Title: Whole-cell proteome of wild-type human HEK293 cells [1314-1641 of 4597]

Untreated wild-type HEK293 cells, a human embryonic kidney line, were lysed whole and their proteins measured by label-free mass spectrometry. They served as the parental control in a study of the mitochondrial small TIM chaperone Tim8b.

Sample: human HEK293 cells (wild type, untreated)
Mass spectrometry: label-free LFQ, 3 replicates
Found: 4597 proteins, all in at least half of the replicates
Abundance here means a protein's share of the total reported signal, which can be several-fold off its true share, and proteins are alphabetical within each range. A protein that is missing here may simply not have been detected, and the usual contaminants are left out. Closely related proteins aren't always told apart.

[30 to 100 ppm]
ATP-binding cassette sub-family D member 3 (ABCD3); Short/branched chain specific acyl-CoA dehydrogenase, mitochondrial (ACADSB); Very long-chain specific acyl-CoA dehydrogenase, mitochondrial (ACADVL); Golgi resident protein GCP60 (ACBD3); Cytoplasmic aconitate hydratase (ACO1); Long-chain-fatty-acid--CoA ligase 4 (ACSL4); Adipose-secreted signaling protein (ADISSP); Adenylate kinase isoenzyme 1 (AK1); Adenylate kinase isoenzyme 6 (AK6); A-kinase anchor protein 12 (AKAP12); Aflatoxin B1 aldehyde reductase member 2 (AKR7A2); Aldehyde dehydrogenase family 3 member A2 (ALDH3A2); Succinate-semialdehyde dehydrogenase, mitochondrial (ALDH5A1); Anaphase-promoting complex subunit 5 (ANAPC5); Anaphase-promoting complex subunit 7 (ANAPC7); Rabankyrin-5 (ANKFY1); Annexin A7 (ANXA7); AP-1 complex subunit mu-1 (AP1M1); AP-2 complex subunit alpha-1 (AP2A1); AP-2 complex subunit mu (AP2M1); AP-3 complex subunit mu-1 (AP3M1); ADP-ribosylation factor 4 (ARF4); ADP-ribosylation factor-like protein 2 (ARL2).
ADP-ribosylation factor-like protein 8B (ARL8B); Damage-control phosphatase ARMT1 (ARMT1); Actin-related protein 2/3 complex subunit 1B (ARPC1B); Actin-related protein 2/3 complex subunit 3 (ARPC3); Activating signal cointegrator 1 complex subunit 3 (ASCC3); Outer mitochondrial transmembrane helix translocase (ATAD1); Copper transport protein ATOX1 (ATOX1); Plasma membrane calcium-transporting ATPase 1 (ATP2B1); V-type proton ATPase subunit G 1 (ATP6V1G1); Pre-mRNA-splicing factor SPF27 (BCAS2); Branched-chain-amino-acid aminotransferase, cytosolic (BCAT1); Branched-chain-amino-acid aminotransferase, mitochondrial (BCAT2); Flavin reductase (NADPH) (BLVRB); Bromodomain-containing protein 2 (BRD2); eIF5-mimic protein 1 (BZW2); Uncharacterized protein C1orf198 (C1orf198); Calcium-regulated heat-stable protein 1 (CARHSP1); Caspase-3 (CASP3); Calpastatin (CAST); Carbonyl reductase [NADPH] 3 (CBR3); Chromobox protein homolog 1 (CBX1); Coiled-coil domain-containing protein 124 (CCDC124); Coiled-coil domain-containing protein 6 (CCDC6).
Coiled-coil domain-containing protein 86 (CCDC86); Translation initiation factor eIF2 assembly protein (CDC123); Cyclin-dependent kinase 11B (CDK11B/CDK11A); Protein CDV3 homolog (CDV3); CUGBP Elav-like family member 1 (CELF1); MICOS complex subunit MIC19 (CHCHD3); Methylosome subunit pICln (CLNS1A); Mitochondrial disaggregase (CLPB); Clathrin light chain A (CLTA); Bifunctional coenzyme A synthase (COASY); Procollagen galactosyltransferase 1 (COLGALT1); COP9 signalosome complex subunit 5 (COPS5); Coatomer subunit zeta-1 (COPZ1); Cytochrome c oxidase subunit 6A1, mitochondrial (COX6A1); Cytochrome c oxidase subunit 7A2, mitochondrial (COX7A2); Carboxypeptidase D (CPD); Cleavage and polyadenylation specificity factor subunit 3 (CPSF3); Quinone oxidoreductase (CRYZ); Cleavage stimulation factor subunit 1 (CSTF1); C-terminal-binding protein 2 (CTBP2); Beta-catenin-like protein 1 (CTNNBL1); Catenin delta-1 (CTNND1); RNA polymerase-associated protein CTR9 homolog (CTR9).
Cullin-3 (CUL3); Lanosterol 14-alpha demethylase (CYP51A1); Small ribosomal subunit protein mS29 (DAP3); Drebrin (DBN1); DDB1- and CUL4-associated factor 7 (DCAF7); DCN1-like protein 5 (DCUN1D5); ATP-dependent RNA helicase DDX19A (DDX19A/DDX19B); Probable ATP-dependent RNA helicase DDX41 (DDX41); ATP-dependent RNA helicase DDX50 (DDX50); DNA fragmentation factor subunit alpha (DFFA); Dihydrofolate reductase (DHFR); ATP-dependent DNA/RNA helicase DHX36 (DHX36); Diablo IAP-binding mitochondrial protein (DIABLO); Dimethyladenosine transferase (DIMT1); DnaJ homolog subfamily B member 11 (DNAJB11); DnaJ homolog subfamily C member 2 (DNAJC2); Dipeptidyl peptidase 3 (DPP3); Developmentally-regulated GTP-binding protein 2 (DRG2); Desmoglein-2 (DSG2); Cytoplasmic dynein 1 intermediate chain 2 (DYNC1I2); Dynein light chain roadblock-type 1 (DYNLRB1); Enoyl-CoA delta isomerase 2 (ECI2); Endothelial differentiation-related factor 1 (EDF1).
Translation initiation factor eIF2B subunit beta (EIF2B2); Translation initiation factor eIF2B subunit gamma (EIF2B3); Eukaryotic translation initiation factor 4E (EIF4E); Eukaryotic translation initiation factor 4 gamma 3 (EIF4G3); Emerin (EMD); Ribosomal RNA small subunit methyltransferase NEP1 (EMG1); Exosome complex component RRP42 (EXOSC7); Exosome complex component RRP45 (EXOSC9); FAS-associated factor 1 (FAF1); Peptidyl-prolyl cis-trans isomerase FKBP10 (FKBP10); Protein flightless-1 homolog (FLII); RNA-binding protein FXR1 (FXR1); Ras GTPase-activating protein-binding protein 2 (G3BP2); Galactokinase (GALK1); H/ACA ribonucleoprotein complex subunit 1 (GAR1); Glutaredoxin-related protein 5, mitochondrial (GLRX5); Guanine nucleotide-binding protein G(I)/G(S)/G(T) subunit beta-2 (GNB2); Guanine nucleotide-binding protein-like 1 (GNL1); Glycerol-3-phosphate dehydrogenase, mitochondrial (GPD2); Glyoxylate reductase/hydroxypyruvate reductase (GRHPR); General transcription factor IIF subunit 1 (GTF2F1); General transcription factor IIF subunit 2 (GTF2F2); HBS1-like protein (HBS1L).
Hepatoma-derived growth factor-related protein 2 (HDGFL2); E3 ubiquitin-protein ligase HECTD1 (HECTD1); Lymphoid-specific helicase (HELLS); Biotin--protein ligase (HLCS); Heterochromatin protein 1-binding protein 3 (HP1BP3); Isocitrate dehydrogenase [NAD] subunit gamma, mitochondrial (IDH3G); Cation-independent mannose-6-phosphate receptor (IGF2R); Protein Red (IK); Importin-11 (IPO11); Importin-9 (IPO9); Ras GTPase-activating-like protein IQGAP2 (IQGAP2); Interferon regulatory factor 2-binding protein 2 (IRF2BP2); Isovaleryl-CoA dehydrogenase, mitochondrial (IVD); Jupiter microtubule associated homolog 2 (JPT2); Junction plakoglobin (JUP); Kinesin-like protein KIF23 (KIF23); Kinesin-like protein KIF2A (KIF2A); Kinesin light chain 2 (KLC2); KRR1 small subunit processome component homolog (KRR1); Lysosome-associated membrane glycoprotein 1 (LAMP1); Ribosomal biogenesis protein LAS1L (LAS1L); DNA ligase 1 (LIG1); Protein lin-7 homolog C (LIN7C).
Lipopolysaccharide-responsive and beige-like anchor protein (LRBA); Alpha-2-macroglobulin receptor-associated protein (LRPAP1); U6 snRNA-associated Sm-like protein LSm3 (LSM3); U6 snRNA-associated Sm-like protein LSm4 (LSM4); U6 snRNA-associated Sm-like protein LSm8 (LSM8); Protein LTV1 homolog (LTV1); Cell growth-regulating nucleolar protein (LYAR); Acyl-protein thioesterase 1 (LYPLA1); Cation-dependent mannose-6-phosphate receptor (M6PR); Core histone macro-H2A.2 (MACROH2A2); Dual specificity mitogen-activated protein kinase kinase 1 (MAP2K1); Microtubule-associated protein RP/EB family member 2 (MAPRE2); Methylcrotonoyl-CoA carboxylase beta chain, mitochondrial (MCCC2); Mediator of DNA damage checkpoint protein 1 (MDC1); Mannosyl-oligosaccharide glucosidase (MOGS); 3-mercaptopyruvate sulfurtransferase (MPST); Methylthioribose-1-phosphate isomerase (MRI1); Large ribosomal subunit protein uL15m (MRPL15); Large ribosomal subunit protein uL3m (MRPL3); Large ribosomal subunit protein mL39 (MRPL39); Large ribosomal subunit protein uL4m (MRPL4); Small ribosomal subunit protein mS23 (MRPS23); Small ribosomal subunit protein mS27 (MRPS27).
Cytochrome c oxidase subunit 2 (MT-CO2); Metastasis-associated protein MTA1 (MTA1); Mitochondrial carrier homolog 2 (MTCH2); Protein LYRIC (MTDH); Serine/threonine-protein kinase mTOR (MTOR); c-Myc-binding protein (MYCBP); Unconventional myosin-Ic (MYO1C); BOS complex subunit NCLN (NCLN); Protein NDRG3 (NDRG3); NADH dehydrogenase [ubiquinone] 1 alpha subcomplex subunit 13 (NDUFA13); Acyl carrier protein, mitochondrial (NDUFAB1); NADH dehydrogenase [ubiquinone] flavoprotein 1, mitochondrial (NDUFV1); Neudesin (NENF); Na(+)/H(+) exchange regulatory cofactor NHE-RF1 (NHERF1); H/ACA ribonucleoprotein complex subunit 2 (NHP2); Protein NipSnap homolog 1 (NIPSNAP1); Notchless protein homolog 1 (NLE1); Neurolysin, mitochondrial (NLN); RNA-binding protein NOB1 (NOB1); Polynucleotide 5'-hydroxyl-kinase NOL9 (NOL9); Nucleolar protein 14 (NOP14); Nucleolar protein 16 (NOP16); Ribosome biogenesis protein NOP53 (NOP53).
Ribosome biogenesis protein NSA2 homolog (NSA2); Cancer-related nucleoside-triphosphatase (NTPCR); FMR1-interacting protein NUFIP2 (NUFIP2); Nuclear pore complex protein Nup160 (NUP160); Nuclear pore complex protein Nup214 (NUP214); Nucleoporin Nup37 (NUP37); Nucleoporin Nup43 (NUP43); Nuclear pore glycoprotein p62 (NUP62); Nuclear valosin-containing protein-like (NVL); Oxysterol-binding protein 1 (OSBP); Prolyl 3-hydroxylase 1 (P3H1); Prolyl 4-hydroxylase subunit alpha-1 (P4HA1); Protein kinase C and casein kinase substrate in neurons protein 2 (PACSIN2); Poly(A) polymerase alpha (PAPOLA); Programmed cell death protein 4 (PDCD4); 2',5'-phosphodiesterase 12 (PDE12); Prefoldin subunit 4 (PFDN4); Peptidyl-prolyl cis-trans isomerase NIMA-interacting 4 (PIN4); Xaa-Arg dipeptidase (PM20D2); RNA-binding protein PNO1 (PNO1); GDP-fucose protein O-fucosyltransferase 1 (POFUT1); Polymerase delta-interacting protein 3 (POLDIP3); DNA-directed RNA polymerases I and III subunit RPAC1 (POLR1C).
DNA-directed RNA polymerases I, II, and III subunit RPABC1 (POLR2E); NADPH--cytochrome P450 reductase (POR); Inorganic pyrophosphatase 2, mitochondrial (PPA2); Suppressor of SWI4 1 homolog (PPAN); Peptidyl-prolyl cis-trans isomerase D (PPID); Peptidyl-prolyl cis-trans isomerase H (PPIH); Peptidyl-prolyl cis-trans isomerase-like 1 (PPIL1); Peptidyl-prolyl cis-trans isomerase-like 4 (PPIL4); Protein phosphatase methylesterase 1 (PPME1); Serine/threonine-protein phosphatase PP1-beta catalytic subunit (PPP1CB); Serine/threonine-protein phosphatase PP1-gamma catalytic subunit (PPP1CC); Protein phosphatase 1 regulatory subunit 7 (PPP1R7); Serine/threonine-protein phosphatase 4 regulatory subunit 3A (PPP4R3A); Serine/threonine-protein phosphatase 6 catalytic subunit (PPP6C); cAMP-dependent protein kinase catalytic subunit alpha (PRKACA); cAMP-dependent protein kinase type I-alpha regulatory subunit (PRKAR1A); cAMP-dependent protein kinase type II-alpha regulatory subunit (PRKAR2A); Serine/threonine-protein kinase PRP4 homolog (PRP4K); U4/U6 small nuclear ribonucleoprotein Prp3 (PRPF3); Pre-mRNA-splicing factor 38A (PRPF38A); 26S proteasome non-ATPase regulatory subunit 10 (PSMD10); Proteasome assembly chaperone 1 (PSMG1); Phosphoserine phosphatase (PSPH).
Serine/threonine-protein phosphatase 2A activator (PTPA); Tyrosine-protein phosphatase non-receptor type 1 (PTPN1); Peptidyl-tRNA hydrolase 2, mitochondrial (PTRH2); Putative peptidyl-tRNA hydrolase PTRHD1 (PTRHD1); Pumilio homolog 1 (PUM1); Pseudouridylate synthase 1 homolog (PUS1); Ras-related protein Rab-18 (RAB18); Ras-related protein Rab-21 (RAB21); Rab3 GTPase-activating protein catalytic subunit (RAB3GAP1); Rab3 GTPase-activating protein non-catalytic subunit (RAB3GAP2); UV excision repair protein RAD23 homolog A (RAD23A); mRNA export factor RAE1 (RAE1); Ran-binding protein 3 (RANBP3); RB1-inducible coiled-coil protein 1 (RB1CC1); RNA-binding protein 10 (RBM10); RNA-binding protein 15 (RBM15); Replication factor C subunit 3 (RFC3); Replication factor C subunit 4 (RFC4); Replication factor C subunit 5 (RFC5); Telomere-associated protein RIF1 (RIF1); Ribonuclease H2 subunit A (RNASEH2A); E3 ubiquitin-protein ligase BRE1A (RNF20); RNA polymerase II-associated protein 3 (RPAP3).
Regulation of nuclear pre-mRNA domain-containing protein 1A (RPRD1A); Ribosome biogenesis regulatory protein homolog (RRS1); Reticulon-4 (RTN4); Protein S100-A10 (S100A10); U4/U6.U5 tri-snRNP-associated protein 1 (SART1); Protein scribble homolog (SCRIB); Protein SEC13 homolog (SEC13); Protein transport protein Sec23A (SEC23A); SEC23-interacting protein (SEC23IP); Nucleoporin SEH1 (SEH1L); Selenide, water dikinase 1 (SEPHS1); Septin-11 (SEPTIN11); Septin-9 (SEPTIN9); Splicing factor 3B subunit 4 (SF3B4); Splicing factor 3B subunit 6 (SF3B6); Superkiller complex protein 2 (SKIC2); Superkiller complex protein 8 (SKIC8); Solute carrier family 12 member 2 (SLC12A2); Mitochondrial dicarboxylate carrier (SLC25A10); U2 small nuclear ribonucleoprotein B'' (SNRPB2); Spartin (SPART); Signal recognition particle receptor subunit alpha (SRPRA); Serine/arginine repetitive matrix protein 1 (SRRM1).
Translocon-associated protein subunit alpha (SSR1); Cohesin subunit SA-2 (STAG2); Signal transducer and activator of transcription 3 (STAT3); Succinate--CoA ligase [ADP/GDP-forming] subunit alpha, mitochondrial (SUCLG1); Symplekin (SYMPK); Tubulin-specific chaperone D (TBCD); Telomere length regulation protein TEL2 homolog (TELO2); Testin (TES); Testis-expressed protein 10 (TEX10); Protein TFG (TFG); Mitochondrial import inner membrane translocase subunit Tim13 (TIMM13); Tight junction protein 1 (TJP1); Transducin-like enhancer protein 3 (TLE3); Transmembrane 9 superfamily member 2 (TM9SF2); Transmembrane emp24 domain-containing protein 2 (TMED2); Transmembrane emp24 domain-containing protein 9 (TMED9); Transmembrane protein 43 (TMEM43); Tropomodulin-3 (TMOD3); Mitochondrial import receptor subunit TOM34 (TOMM34); DNA topoisomerase 2-beta (TOP2B); Tumor protein D52 (TPD52); Targeting protein for Xklp2 (TPX2); Transformer-2 protein homolog alpha (TRA2A).
Thyroid receptor-interacting protein 6 (TRIP6); tRNA (guanine(26)-N(2))-dimethyltransferase (TRMT1); Multifunctional methyltransferase subunit TRM112-like protein (TRMT112); Translin-associated protein X (TSNAX); Gamma-tubulin complex component 2 (TUBGCP2); Gamma-taxilin (TXLNG); Ubiquitin-conjugating enzyme E2 E2 (UBE2E2/UBE2E3); Ubiquitin-conjugating enzyme E2 S (UBE2S); Ubiquitin-conjugating enzyme E2 T (UBE2T); Ubiquitin recognition factor in ER-associated degradation protein 1 (UFD1); E3 UFM1-protein ligase 1 (UFL1); UTP--glucose-1-phosphate uridylyltransferase (UGP2); Protein unc-45 homolog A (UNC45A); Cytochrome b-c1 complex subunit 7 (UQCRB); Ubiquitin carboxyl-terminal hydrolase 10 (USP10); Ubiquitin carboxyl-terminal hydrolase 39 (USP39); U3 small nucleolar RNA-associated protein 15 homolog (UTP15); U3 small nucleolar RNA-associated protein 18 homolog (UTP18); U3 small nucleolar RNA-associated protein 4 homolog (UTP4); Vacuolar protein sorting-associated protein 26A (VPS26A); Vacuolar protein sorting-associated protein 4A (VPS4A); WW domain-binding protein 11 (WBP11); WD repeat-containing protein 26 (WDR26).
tRNA (34-2'-O)-methyltransferase regulator WDR6 (WDR6); WD repeat-containing protein 75 (WDR75); WD repeat-containing protein 82 (WDR82); DNA repair protein XRCC1 (XRCC1); Zinc finger CCCH domain-containing protein 15 (ZC3H15); Zyxin (ZYX).